**Danio rerio negr1 (Kilon)**

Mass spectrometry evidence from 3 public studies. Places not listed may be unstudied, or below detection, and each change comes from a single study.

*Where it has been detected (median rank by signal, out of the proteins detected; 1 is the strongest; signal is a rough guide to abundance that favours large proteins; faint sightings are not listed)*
• telencephalon: no. 340 of 700 (1 study)
• tectum and habenula: no. 500 of 720 (1 study)
• embryo: no. 2400 of 7700 (1 study)
• eye: no. 1800 of 2700 (1 study)